**Zea mays Ras-related protein RABD2c (LOC100191848)**

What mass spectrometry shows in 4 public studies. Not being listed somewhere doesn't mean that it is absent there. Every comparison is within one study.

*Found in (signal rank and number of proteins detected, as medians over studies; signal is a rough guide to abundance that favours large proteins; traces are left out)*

  root; rank 250 of 1000 (3 studies, 210 to 360)
  root (Zea mays with Herbaspirillum seropedicae); rank 330 of 1000 (1 study)
  leaf; rank 510 of 1400 (2 studies, 470 to 540)

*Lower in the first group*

  leaves of popcorn maize seedlings of the osmotic-tolerant inbred line 1824-2; PEG osmotic stress vs control in tolerant line: 1.9-fold (n=3)